## Prpsap2 – Phosphoribosyl pyrophosphate synthase-associated protein 2, Mus musculus [Q8R574] (entries 1 to 172 of 344)

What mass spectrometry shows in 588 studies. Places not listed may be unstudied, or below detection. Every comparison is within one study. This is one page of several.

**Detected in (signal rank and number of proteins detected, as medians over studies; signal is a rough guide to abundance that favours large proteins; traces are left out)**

dentate gyrus — no. 440 of 4700 (1 study)
gastruloids — no. 660 of 5000 (1 study)
activated B cells — no. 930 of 7800 (2 studies, 670 to 1200)
marginal zone B cells — no. 780 of 4900 (1 study)
splenic marginal zone B cells — no. 780 of 4900 (1 study)
neocortex — no. 860 of 5100 (1 study)
frontal cortex — no. 890 of 5400 (2 studies, 570 to 1200)
visceral adipose tissue — no. 1200 of 8700 (1 study)
neuroblastoma tumor — no. 1200 of 8200 (2 studies, 1000 to 1300)
sperm — no. 850 of 4200 (3 studies, 660 to 940)
inhibitory forebrain neurons — no. 810 of 3800 (1 study)
calvarial osteoblasts — no. 940 of 4800 (1 study)
γδT17 cells — no. 1100 of 6100 (1 study)
microglia — no. 1000 of 5600 (10 studies, middle half 880 to 1100)
naive CD4+ T cells — no. 830 of 3500 (4 studies, 540 to 1200)
spleen B cells — no. 1100 of 5900 (2 studies, 700 to 1500)
midbrain — no. 1000 of 5100 (1 study)
pluripotent stem cells — no. 1200 of 7000 (1 study)
bone marrow monocytes — no. 950 of 4100 (1 study)
neural progenitor cells — no. 1000 of 4600 (2 studies, 920 to 1100)
B cells — no. 1200 of 6000 (3 studies, 860 to 1400)
neural retina — no. 1200 of 6200 (2 studies, 1100 to 1300)
embryonic cerebral cortex — no. 1200 of 6200 (2 studies, 1100 to 1300)
preMegE bone marrow progenitors — no. 980 of 4200 (1 study)
blood progenitor cells — no. 1400 of 8300 (1 study)
cultured microglia — no. 1300 of 7000 (1 study)
spinal cord macrophages — no. 1400 of 8400 (1 study)
CGR8 cells — no. 1200 of 6000 (1 study)
olfactory bulb — no. 950 of 3600 (3 studies, 890 to 1400)
BMA3.1A7 cells — no. 1200 of 5500 (1 study)
CD8+ T cells — no. 1200 of 6100 (14 studies, middle half 1200 to 1700)
corpus callosum — no. 1100 of 5100 (2 studies, 1000 to 1200)
preCFU-E bone marrow progenitors — no. 1100 of 4400 (1 study)
striatum — no. 1200 of 5100 (9 studies, middle half 980 to 1400)
head — no. 1200 of 5800 (1 study)
GT1-7 cells — no. 1000 of 3700 (1 study)
subcutaneous adipose tissue — no. 1500 of 8700 (1 study)
round spermatids — no. 1200 of 5200 (1 study)
embryo — no. 1300 of 5700 (1 study)
primary neurons — no. 1600 of 9200 (1 study)
Pfa1 cells — no. 1100 of 4100 (1 study)
CD4+ T cells — no. 1400 of 6600 (8 studies, middle half 970 to 1800)
bone marrow pro/pre-B cells — no. 1100 of 4200 (1 study)
LM3 cells — no. 1300 of 5800 (1 study)
Th2 cells — no. 1400 of 7200 (2 studies, 1200 to 1700)
naive CD8+ T cells — no. 1200 of 4700 (2 studies)
T cells — no. 1400 of 6100 (3 studies, 1200 to 2200)
immortalized macrophages — no. 1200 of 4900 (1 study)
rectus femoris muscle — no. 910 of 2700 (1 study)
pancreatic islets — no. 1400 of 5900 (5 studies, 770 to 1700)
IMG microglial cells — no. 1600 of 7700 (2 studies, 1400 to 1800)
activated splenocytes — no. 1300 of 5000 (1 study)
cortical neurons — no. 1300 of 5200 (8 studies, middle half 1200 to 1400)
blastocyst — no. 1200 of 4300 (4 studies, 1000 to 2000)
hippocampal neurons — no. 1600 of 8000 (1 study)
spleen T cells — no. 1100 of 3300 (1 study)
MutuDC cells — no. 1500 of 6400 (1 study)
thymus — no. 1600 of 7800 (3 studies, 980 to 2300)
spermatogonia — no. 1300 of 4600 (1 study)
nucleus pulposus — no. 1200 of 4300 (1 study)
retinal progenitor cells — no. 1300 of 4700 (1 study)
lung tumor — no. 1300 of 5000 (2 studies, 1100 to 1500)
natural killer cells — no. 1300 of 4600 (2 studies, 1100 to 1500)
peripheral nerve — no. 1000 of 2900 (1 study)
cortex — no. 1200 of 4200 (3 studies, 1000 to 2400)
testis — no. 1500 of 5500 (8 studies, middle half 1300 to 1800)
retina — no. 1100 of 3000 (14 studies, middle half 990 to 1400)
hippocampus — no. 1300 of 4200 (44 studies, middle half 1100 to 1500)
thalamus — no. 1900 of 8800 (1 study)
peritoneal mast cells — no. 1400 of 4700 (1 study)
spleen — no. 1600 of 6300 (12 studies, middle half 1200 to 1800)
morula — no. 1200 of 3300 (3 studies, 1000 to 1700)
hypothalamus — no. 1200 of 3600 (8 studies, middle half 1000 to 1700)
nucleus accumbens — no. 890 of 1900 (3 studies, 560 to 1100)
pancreatic cancer cells — no. 1700 of 7100 (1 study)
preosteoclasts — no. 1600 of 5600 (1 study)
forebrain excitatory neurons — no. 1400 of 4700 (1 study)
cultured hippocampal neurons — no. 1400 of 4400 (1 study)
embryonic stem cells — no. 1500 of 4900 (25 studies, middle half 1100 to 1600)
immortalized bone marrow-derived macrophages — no. 1500 of 5100 (3 studies, 1300 to 1800)
T-cell blasts — no. 1400 of 4100 (1 study)
forebrain — no. 1400 of 4700 (2 studies, 1000 to 1900)
cytotoxic T cells — no. 1700 of 6600 (5 studies, 1600 to 2000)
BV-2 cells — no. 1700 of 6000 (5 studies, 1400 to 2100)
AML cells — no. 1600 of 5600 (1 study)
neural stem cells — no. 1400 of 4000 (3 studies, 1200 to 1800)
brainstem — no. 1500 of 5000 (2 studies, 1000 to 2000)
brain — no. 1500 of 4700 (42 studies, middle half 1100 to 1800)
hematopoietic progenitor cells — no. 1800 of 6600 (1 study)
RAW264.7 cells — no. 1600 of 5300 (3 studies, 1100 to 2300)
8-cell embryo — no. 1400 of 3900 (2 studies, 1200 to 1600)
cerebellum — no. 1500 of 4500 (10 studies, middle half 1100 to 1800)
Paneth cells — no. 1500 of 4600 (1 study)
suprachiasmatic nucleus — no. 870 of 1500 (1 study)
induced regulatory T cells — no. 1400 of 3800 (1 study)
quadriceps muscle — no. 1600 of 4700 (2 studies, 1000 to 2100)
peritoneal exudate cells — no. 1600 of 4700 (1 study)
kidney tubules — no. 1800 of 6100 (2 studies, 1100 to 2500)
LLC cells — no. 1700 of 5500 (1 study)
cortico-hippocampal neurons — no. 1400 of 3800 (1 study)
B16 cells — no. 1700 of 5600 (1 study)
Paneth cells (Mus musculus with Salmonella enterica) — no. 1600 of 4600 (1 study)
cortical neurons (Mus musculus with West Nile virus) — no. 1600 of 4800 (1 study)
iKras PDAC cells — no. 1700 of 5100 (1 study)
Ba/F3 cells — no. 1700 of 4900 (3 studies, 1300 to 1900)
cerebral cortex — no. 1600 of 4500 (15 studies, middle half 1400 to 1900)
lens fiber cells — no. 1200 of 2300 (1 study)
cortical cultures — no. 1600 of 4200 (1 study)
bone marrow neutrophils — no. 1500 of 4000 (3 studies, 1500 to 2700)
small cell lung cancer cells — no. 1800 of 5700 (1 study)
muscle — no. 1400 of 3500 (1 study)
mast cells — no. 2000 of 6600 (1 study)
splenic red pulp macrophages — no. 2000 of 6400 (1 study)
lung adenocarcinoma cells — no. 1800 of 5500 (1 study)
thoracic aorta — no. 2200 of 7900 (1 study)
muscle stem cells — no. 1900 of 5900 (2 studies, 990 to 2800)
pancreas — no. 2100 of 7000 (3 studies, 1700 to 2800)
pre-B cells — no. 1400 of 3000 (2 studies, 1300 to 1400)
cortical cultures (Mus musculus with Human alphaherpesvirus 1) — no. 1600 of 4100 (1 study)
dorsal root ganglion — no. 2200 of 7900 (3 studies, 2200 to 3000)
MEF cells — no. 1800 of 5100 (1 study)
astrocytes — no. 2100 of 6800 (2 studies, 1300 to 2900)
lung — no. 2000 of 6300 (13 studies, middle half 1500 to 3200)
lung neutrophils — no. 1600 of 4000 (2 studies, 1500 to 1800)
osteoclasts — no. 1500 of 3400 (1 study)
brain endothelial cells — no. 1900 of 5500 (3 studies, 1800 to 3200)
prefrontal cortex — no. 1900 of 5600 (4 studies, 1500 to 3000)
reticulocytes — no. 1100 of 1900 (1 study)
lung tumor-derived cells — no. 1100 of 1800 (1 study)
bone marrow-derived macrophages — no. 2000 of 5600 (10 studies, middle half 1600 to 2400)
activated T cells — no. 1200 of 2300 (1 study)
NSC-34 cells — no. 2100 of 6300 (1 study)
ovary — no. 2200 of 6900 (2 studies)
activated CD4+ T cells — no. 1800 of 4600 (2 studies, 1700 to 2000)
motor cortex — no. 1300 of 2100 (1 study)
sciatic nerve — no. 2000 of 5500 (6 studies, 860 to 2600)
kidney — no. 2100 of 5800 (20 studies, middle half 1900 to 2800)
Pfa1 embryonic fibroblasts — no. 1500 of 2800 (1 study)
MIN6 cells — no. 2100 of 5600 (2 studies, 1200 to 3100)
large intestine — no. 2400 of 7300 (1 study)
lymph node T cells — no. 2400 of 7000 (1 study)
Hepa 1-6 cells — no. 2500 of 7800 (1 study)
spinal cord neural stem cells — no. 2100 of 5400 (1 study)
C2C12 cells — no. 2300 of 6100 (2 studies, 2100 to 2500)
mammary tumor cells — no. 1500 of 2700 (1 study)
primary myoblasts — no. 2300 of 6000 (1 study)
tendon — no. 1400 of 2300 (1 study)
RIL-175 cells — no. 1300 of 1900 (1 study)
cancer-associated fibroblasts — no. 2200 of 5500 (1 study)
cardiac outflow tract — no. 2400 of 6200 (1 study)
left atrium — no. 2200 of 5300 (2 studies, 2100 to 2300)
macrophages — no. 2200 of 5500 (2 studies, 1700 to 2700)
blood plasma — no. 1500 of 2400 (1 study)
peritoneal macrophages — no. 2500 of 6800 (1 study)
skeletal muscle — no. 2100 of 4600 (3 studies, 1800 to 4500)
tibialis anterior muscle — no. 1600 of 2800 (1 study)
embryonic fibroblasts — no. 2300 of 5500 (19 studies, middle half 2000 to 2900)
Hoxb8-derived macrophages — no. 2200 of 5100 (2 studies, 2000 to 2400)
jejunum — no. 2300 of 5400 (3 studies, 2300 to 4200)
right atrium — no. 2300 of 5500 (2 studies, 2200 to 2400)
lens — no. 1700 of 3100 (2 studies)
intestinal organoids — no. 2300 of 5300 (2 studies, 1900 to 2600)
dentate gyrus granule cell layer — no. 1900 of 3700 (1 study)
brown adipose tissue — no. 2100 of 4700 (5 studies, 1600 to 3000)
bone marrow — no. 2500 of 6200 (3 studies, 1800 to 3300)
tail tendon — no. 1500 of 2300 (1 study)
medial prefrontal cortex — no. 1500 of 2400 (1 study)
mIMCD-3 cells — no. 2200 of 5100 (2 studies, 1600 to 2800)
N9 microglia — no. 2500 of 6300 (1 study)
Neuro-2a cells — no. 2700 of 7200 (2 studies, 1400 to 4000)
colon — no. 2100 of 4400 (8 studies, middle half 2000 to 2900)
small intestine — no. 2500 of 6000 (2 studies, 2100 to 2900)